== DPT (Dermatopontin), Homo sapiens [Q07507] ==

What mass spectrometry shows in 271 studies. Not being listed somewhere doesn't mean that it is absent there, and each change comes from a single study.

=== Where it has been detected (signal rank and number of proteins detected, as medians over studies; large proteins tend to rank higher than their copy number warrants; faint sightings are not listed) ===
  meninges — rank 67 of 3100 (1 study)
  outer annulus fibrosus — rank 51 of 1500 (1 study)
  tooth dentine — rank 15 of 120 (1 study)
  inner annulus fibrosus — rank 44 of 970 (1 study)
  mature scar — rank 58 of 1400 (1 study)
  amnion — rank 72 of 2100 (1 study)
  thoracic aorta — rank 140 of 6800 (1 study)
  breast — rank 91 of 2300 (6 studies, 38 to 1100)
  NP/inner annulus fibrosus — rank 62 of 990 (1 study)
  arterial media — rank 52 of 670 (1 study)
  intervertebral disc — rank 57 of 750 (2 studies, 42 to 72)
  bile duct — rank 69 of 880 (1 study)
  mammary gland — rank 73 of 950 (1 study)
  trigeminal ganglion — rank 110 of 2300 (1 study)
  skull — rank 160 of 4200 (2 studies, 100 to 210)
  carotid atherosclerotic plaque — rank 170 of 4400 (1 study)
  breast lobules — rank 82 of 900 (1 study)
  skin — rank 130 of 2000 (13 studies, middle half 66 to 230)
  urinary bladder — rank 210 of 4600 (1 study)
  dentin — rank 36 of 120 (1 study)
  thyroid gland — rank 210 of 4000 (3 studies, 180 to 1000)
  nucleus pulposus — rank 100 of 830 (1 study)
  skull bone marrow — rank 240 of 4300 (1 study)
  olfactory mucosa — rank 220 of 3300 (1 study)
  aortic valve — rank 240 of 3800 (1 study)
  pancreatic tumor stroma — rank 170 of 1900 (1 study)
  lung alveoli — rank 160 of 1700 (1 study)
  thyroid — rank 180 of 1900 (2 studies, 150 to 210)
  lung fibroblasts on scaffold — rank 86 of 390 (1 study)
  pancreatic stroma — rank 200 of 2000 (1 study)
  dental pulp — rank 140 of 870 (1 study)
  lung adenocarcinoma — rank 370 of 4800 (2 studies, 310 to 420)
  pancreatic tumor — rank 380 of 5100 (4 studies, 260 to 1200)
  heart — rank 350 of 4200 (3 studies, 290 to 420)
  palmar fascia — rank 70 of 160 (1 study)
  left ventricle myocardium — rank 250 of 1800 (2 studies, 180 to 320)
  fibroblastic foci — rank 270 of 2000 (2 studies, 47 to 490)
  uterosacral ligament — rank 180 of 870 (1 study)
  type 1 skeletal muscle fibers — rank 290 of 1900 (1 study)
  annulus fibrosus — rank 68 of 100 (1 study)
  sural nerve — rank 210 of 920 (1 study)
  rectal cancer — rank 430 of 4000 (1 study)
  transplanted colon organoids — rank 480 of 4700 (1 study)
  coronary artery — rank 210 of 880 (1 study)
  articular cartilage — rank 470 of 3800 (2 studies, 150 to 790)
  temporal artery — rank 500 of 4200 (1 study)
  exocrine pancreas parenchyma — rank 380 of 2500 (1 study)
  urine — rank 220 of 810 (14 studies, middle half 170 to 240)
  subcutaneous adipose tissue — rank 440 of 3100 (4 studies, 250 to 640)
  alveolar type 2 epithelial cells — rank 410 of 2600 (1 study)
  femoral artery — rank 490 of 3600 (1 study)
  right atrial appendage — rank 510 of 3900 (1 study)
  myocardium — rank 490 of 2800 (1 study)
  peritoneum — rank 170 of 320 (1 study)
  melanoma tumor — rank 490 of 2700 (1 study)
  synovial membrane — rank 800 of 7000 (1 study)
  colon mucosa — rank 550 of 3300 (3 studies, 490 to 2300)
  liver metastasis — rank 810 of 7000 (1 study)
  breast tumor — rank 550 of 3100 (6 studies, 260 to 2000)
  cartilage — rank 260 of 620 (1 study)
  interventricular septum — rank 800 of 5400 (1 study)
  dermis — rank 460 of 1800 (2 studies, 120 to 810)
  occipital artery — rank 730 of 4200 (1 study)
  prostate — rank 570 of 2500 (3 studies, 120 to 2100)
  visceral adipose tissue — rank 520 of 1900 (2 studies, 260 to 780)
  lymph node — rank 560 of 2000 (1 study)
  lung — rank 690 of 3100 (9 studies, middle half 340 to 1200)
  umbilical artery — rank 290 of 500 (1 study)
  nasal mucosa — rank 640 of 2400 (2 studies, 440 to 840)
  sonicate fluid — rank 680 of 2700 (1 study)
  skeletal muscle — rank 640 of 2400 (9 studies, middle half 260 to 1100)
  oral squamous cell carcinoma — rank 900 of 4600 (1 study)
  colon — rank 900 of 4300 (8 studies, middle half 650 to 1400)
  head and neck squamous cell carcinoma tumor — rank 1400 of 9200 (1 study)
  amniotic fluid — rank 600 of 1700 (2 studies)
  left atrial appendage — rank 680 of 2200 (1 study)
  melanoma — rank 1200 of 6100 (2 studies, 69 to 2200)
  exocrine pancreas — rank 1200 of 6700 (1 study)
  jejunal mucosa — rank 1200 of 6400 (1 study)
  metastatic pancreatic ductal adenocarcinoma tumor — rank 1300 of 7000 (1 study)
  lung airway cells — rank 610 of 1500 (1 study)
  kidney tubulointerstitium — rank 1400 of 6800 (1 study)
  blood plasma — rank 500 of 930 (3 studies, 330 to 560)
  mitral valve — rank 730 of 1900 (2 studies, 34 to 1400)
  left ventricle — rank 1200 of 5000 (5 studies, 900 to 3000)
  ovarian carcinoma — rank 1100 of 4400 (1 study)
  gastric tumor stroma — rank 700 of 1500 (1 study)
  lung tumor — rank 1300 of 5100 (4 studies, 480 to 1700)
  kidney tubules — rank 1300 of 5000 (1 study)
  kidney — rank 1000 of 3100 (6 studies, 550 to 2000)
  intervertebral disc (Homo sapiens with Mycobacterium tuberculosis) — rank 690 of 1400 (1 study)
  adrenal gland — rank 1600 of 6900 (2 studies, 400 to 2800)
  esophagus — rank 1500 of 5900 (2 studies, 640 to 2400)
  skeletal muscle fibers — rank 850 of 1900 (4 studies, 460 to 980)
  surgical drain fluid — rank 850 of 1700 (1 study)
  pancreas — rank 1400 of 4500 (5 studies, 1400 to 2600)
  alveoli — rank 800 of 1400 (1 study)
  lymph node perfusate — rank 820 of 1500 (1 study)
  colorectal adenoma — rank 1600 of 5200 (2 studies, 1100 to 2000)
  type 2 skeletal muscle fibers — rank 990 of 1900 (1 study)
  epidermis — rank 1200 of 2600 (1 study)
  carotid artery — rank 1100 of 2200 (1 study)
  colorectal tumor — rank 1300 of 3300 (3 studies, 990 to 1600)
  ovary — rank 1100 of 2300 (1 study)
  ovarian tumor — rank 1900 of 6800 (2 studies, 1800 to 2100)
  oral squamous cell carcinoma tissue — rank 1000 of 1700 (1 study)
  craniopharyngioma — rank 1500 of 3600 (1 study)
  pancreatic islets — rank 2000 of 5800 (2 studies, 1800 to 2300)
  heart left ventricle — rank 1800 of 4300 (4 studies, 1200 to 5100)
  testis — rank 1300 of 2000 (1 study)
  iris — rank 1500 of 2800 (1 study)
  ileum — rank 1700 of 3500 (1 study)
  cardiac organoids — rank 2100 of 5100 (2 studies, 1300 to 2900)
  3D bone model — rank 1700 of 3300 (1 study)
  colon goblet cells — rank 2400 of 6800 (1 study)
  liver — rank 2000 of 4800 (12 studies, middle half 1300 to 2700)
  Burkitt lymphoma tumor — rank 2100 of 4900 (1 study)
  pancreatic tumor epithelium — rank 1800 of 3200 (1 study)
  muscle-tendon tissue — rank 1700 of 3000 (1 study)
  small airway — rank 1600 of 2600 (1 study)
  dermal fibroblasts — rank 2700 of 7100 (2 studies, 2200 to 3200)
  epidermis of skin equivalent — rank 2000 of 3700 (1 study)
  right atrium — rank 2500 of 5300 (1 study)
  skin fibroblasts — rank 2400 of 5000 (2 studies)
  left atrium — rank 2500 of 5300 (1 study)
  epithelium overlying fibroblastic foci — rank 1700 of 2500 (1 study)
  SK-N-BE(2) cells — rank 2600 of 5600 (1 study)
  placental villi (Homo sapiens with Zika virus) — rank 2000 of 3200 (1 study)
  placental villi — rank 2100 of 3200 (1 study)
  perirhinal cortex — rank 2600 of 4900 (1 study)
  pelvis — rank 2700 of 5400 (1 study)
  tumor — rank 2900 of 6200 (1 study)
  colon submucosa/wall — rank 2100 of 3000 (1 study)
  soleus muscle — rank 2700 of 4700 (2 studies, 1600 to 3800)
  teratoma — rank 2300 of 3400 (1 study)
  articular chondrocytes — rank 3500 of 7200 (1 study)
  paraganglioma — rank 2400 of 3500 (1 study)
  kidney cortex — rank 3300 of 6200 (1 study)
  vertebra — rank 3200 of 5700 (1 study)
  vertebra bone marrow — rank 3100 of 5400 (1 study)
  pancreatic neuroendocrine neoplasm — rank 3800 of 7000 (1 study)
  pelvis bone marrow — rank 3400 of 5500 (1 study)
  medulloblastoma — rank 4200 of 7700 (2 studies, 3900 to 4600)
  SK-N-BE(2) cells (Homo sapiens with Human alphaherpesvirus 3) — rank 3700 of 5600 (1 study)
  medulloblastoma tumor — rank 4600 of 8300 (1 study)

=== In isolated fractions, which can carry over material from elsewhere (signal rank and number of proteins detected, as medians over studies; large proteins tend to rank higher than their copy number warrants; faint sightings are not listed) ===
  lung, insoluble fraction — rank 6 of 1400 (1 study)
  palmar fascia, decellularized extracellular matrix — rank 15 of 430 (1 study)
  aorta, anion exchange late peak — rank 36 of 1200 (1 study)
  dermis, guanidine-extractable matrix — rank 14 of 140 (1 study)
  lung scaffold, decellularized extracellular matrix — rank 47 of 480 (1 study)
  skin, soluble ECM extract — rank 72 of 700 (1 study)
  aorta, whole extract — rank 96 of 1200 (1 study)
  omentum, extracellular matrix — rank 78 of 730 (1 study)
  left ventricle, extracellular matrix — rank 42 of 190 (1 study)
  aortic valve, core matrisome extract — rank 84 of 740 (1 study)
  aorta, anion exchange early peak — rank 110 of 1200 (1 study)
  urine, light chain extract — rank 48 of 160 (1 study)
  adipocytes, culture medium — rank 150 of 1600 (1 study)
  NCI-H358 cells in decellularized lung scaffold, extracellular matrix extract (Homo sapiens with Rattus norvegicus) — rank 250 of 3000 (1 study)
  glomerulus, extracellular matrix-enriched fraction — rank 160 of 1100 (1 study)
  adipose-derived stem cells, culture medium — rank 190 of 700 (1 study)
  blood plasma, extracellular vesicles — rank 230 of 930 (1 study)
  liver, RIPA-insoluble fraction — rank 310 of 1600 (1 study)
  urine, extracellular vesicles — rank 290 of 1200 (2 studies, 71 to 500)
  placenta, extracellular matrix — rank 290 of 1100 (1 study)
  kidney tubulointerstitium, extracellular matrix-enriched fraction — rank 420 of 1500 (1 study)
  mesenchymal stromal cells, extracellular vesicles — rank 600 of 2200 (1 study)

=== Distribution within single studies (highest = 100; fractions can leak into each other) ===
  dermal fibroblasts culture medium 100, dermal fibroblasts extracellular vesicles 6
  skull 100, pelvis 7, vertebra 5
  white adipose tissue 100, adipocytes 15, stromal vascular fraction 15
  gastric tumor stroma 100, gastric tumor tissue immune cells 35
  fractions of aorta: anion exchange late peak 100, whole extract 31, anion exchange early peak 26
  fractions of aorta: anion exchange late peak 100, whole extract 23, heparin cation exchange peak 1

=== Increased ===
  albumin-depleted amniotic fluid from pregnant women; about 26 weeks vs about 20 weeks of gestation: 1.9x (n=7)
  albumin-depleted amniotic fluid from pregnant women; about 31-33 weeks vs about 20 weeks of gestation: 2x (n=7)
  human ASC/TERT1 adipose-derived mesenchymal stem cells carrying an empty vector; osteogenic induction for 14 days vs growth medium (day 0), mock control cells: quantified only in mock day 14 (n=3)
  human ASC/TERT1 adipose-derived mesenchymal stem cells carrying a control shRNA vector; osteogenic induction for 14 days vs growth medium (day 0), control shRNA cells: quantified only in shCtrl day 14 (n=3)
  human carotid artery tissue; atheromatous plaque vs healthy artery: quantified only in Atheroma (n=5)
  left ventricular myocardial tissue of human adults; aortic valve stenosis vs mitral valve regurgitation: 1.7x (n=17)
  formalin-fixed paraffin-embedded liver tissue from patients with hepatocellular carcinoma; lymphocyte-rich hepatocellular carcinoma vs adjacent normal tissue: 1.6x (n=13)
  RIPA-insoluble protein fraction of human liver tissue; severe alcohol-related hepatitis vs healthy liver: 3.1x (n=11)
  conditioned medium of human LX-2 hepatic stellate cell line; TGF-β1 vs untreated: 5x (n=4)
  formalin-fixed paraffin-embedded pancreas tissue from people; acinar cell carcinoma vs normal: 2.6x (n=9)
  formalin-fixed paraffin-embedded pancreas tissue from people; pancreatic ductal adenocarcinoma vs normal: 1.9x (n=9)
  formalin-fixed paraffin-embedded testis biopsies from men with azoospermia; Sertoli cell only syndrome vs obstructive azoospermia with normal spermatogenesis: 2.3x (n=9)
  urine of people in living kidney transplantation; recipients 4 weeks after transplantation vs donors before transplantation: 4.3x (n=23)
  urine of people in living kidney transplantation; recipients 1 year after transplantation vs donors before transplantation: 6.8x (n=4)
  visceral abdominal adipose tissue of adults; severe obesity vs non-obese controls: 1.8x (n=16)

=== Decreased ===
  conditioned medium of human adipocytes differentiated in culture from adipose-derived stem cells; HSL siRNA knockdown vs control GFP siRNA: 1.6x (n=8)
  adrenal gland tissue from children; adrenocortical tumour vs normal adrenal tissue: 5.3x (n=32)
  surgically resected breast tissue from patients with triple-negative breast cancer; triple-negative breast tumor vs matched adjacent non-tumor tissue: 2.3x (n=9)
  buccal mucosa tissue of human patients; oral squamous cell carcinoma vs normal-looking adjacent mucosa: quantified only in normal control (n=4)
  human carotid artery tissue; complicated lesion vs atheromatous plaque: quantified only in Atheroma (n=5)
  extracellular vesicles isolated from the interstitium of human colon tissue; colon tumour vs non-tumour mucosa: 2.8x (n=10)
  colon tissue of patients with metastatic colorectal cancer; primary colorectal carcinoma vs normal adjacent mucosa: 17x (n=4)
  colon tissue from colorectal cancer patients; colorectal cancer tumor vs adjacent normal tissue: 3.1x (n=45)
  colorectal adenocarcinoma tissue of colorectal cancer patients vs colonic mucosa of colorectal cancer patients; colorectal adenocarcinoma vs matched benign colonic mucosa: 4.2x (n=15)
  human induced pluripotent stem cells 201B7 vs human dermal fibroblasts HDF1388 in culture; iPSC 201B7 vs parental dermal fibroblasts: quantified only in Fibroblasts (n=3)
  lung tissue of non-small cell lung cancer patients; lung tumor vs normal tumor-adjacent tissue: 2.4x (n=25)
  early-stage non-small cell lung cancer tumours; squamous cell carcinoma vs adenocarcinoma: 1.3x (n=32)
  in vitro differentiated human SGBS adipocytes; rosiglitazone vs DMSO (4 days): 1.7x (n=4)
  in vitro differentiated human SGBS adipocytes; 10 µM TBBPA vs DMSO (4 days): 2x (n=4)
  in vitro differentiated human SGBS adipocytes; rosiglitazone vs DMSO (8 days): 2.6x (n=3)
  in vitro differentiated human SGBS adipocytes; 10 µM TBBPA vs DMSO (8 days): 2.5x (n=4); this study has 3 more such comparisons
  full-thickness skin biopsies from leg wounds of healthy older adults; 2 days after wounding vs 1 day after wounding: 2.4x (n=14)
  full-thickness skin biopsies from leg wounds of healthy older adults; 7 days after wounding vs 1 day after wounding: 3x (n=14)
  human SK-N-BE2 neuroblastoma cells; VZV infection (48 h) vs uninfected: 2.4x (n=12)
  sonicate fluid from arthroplasty components removed at revision surgery from people; periprosthetic joint infection vs non-infectious arthroplasty failure: 2.8x (n=24)

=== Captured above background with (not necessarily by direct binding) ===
  human cerebrospinal fluid peptides in the flow-through of mixed-mode anion exchange glycopeptide enrichment; nanoparticle set B enrichment vs no nanoparticles: quantified only in Nanoparticle B (n=2)

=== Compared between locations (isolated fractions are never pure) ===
  guanidine-HCl extracts of thoracic aortic aneurysm tissue from patients; anion exchange late peak vs protein extract: 3.1x higher (n=3)
  guanidine-HCl extracts of thoracic aortic aneurysm tissue from patients; anion exchange late peak vs early peak: 3.5x higher (n=3)
  guanidine-HCl extracts of thoracic aortic aneurysm tissue from patients; heparin cation exchange peak vs protein extract: 250x lower (n=4)
  laser-capture microdissected formalin-fixed lung tissue from humans; epithelium overlying fibroblastic foci vs IPF alveoli: 3x lower (n=11)
  Homo sapiens; fibroblastic focus vs adjacent alveoli: 2.8x higher (n=6)
  laser-capture microdissected formalin-fixed lung tissue from humans; fibroblastic foci vs IPF alveoli: 3.2x higher (n=12)
  Homo sapiens; tumor cell regions vs cancer-associated fibroblast regions: quantified only in CAFs (n=3)
  laser-microdissected formalin-fixed paraffin-embedded lung sections from people with idiopathic pulmonary fibrosis; blood vessels vs alveoli: 3.1x higher (n=3)
  Homo sapiens; stroma vs tumor epithelium: 17x higher (n=15)
  Homo sapiens; skull vs pelvis: 12x higher (n=15)
  Homo sapiens; skull vs vertebra: 17x higher (n=15)
  Homo sapiens; tumor cell compartment vs stroma compartment, primary tumor: 9.3x lower (n=12)
  Homo sapiens; type 2 vs type 1 fibres, before training: 5.4x lower (n=4)
  Homo sapiens; whole adipose tissue vs stromal vascular fraction: 7x higher (n=7)